Title: 1,3,7-Trimethyluric acid

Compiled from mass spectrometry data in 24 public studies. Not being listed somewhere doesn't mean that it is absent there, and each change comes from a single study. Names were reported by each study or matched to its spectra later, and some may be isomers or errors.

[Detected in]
• blood plasma (Homo sapiens)  8 studies
• urine (Homo sapiens)  5 studies
• feces (Homo sapiens)  4 studies
• blood serum (Homo sapiens)  3 studies
• feces (microbial community with Homo sapiens)  2 studies
• dark tea (Camellia sinensis)  1 study
• intestinal lumen (Homo sapiens)  1 study
• stool (Homo sapiens)  1 study
• cerebral cortex (Rattus norvegicus)  1 study

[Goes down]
• urine of healthy omnivorous adult women; 4-day vegetarian diet vs habitual omnivorous diet: 22x (n=35)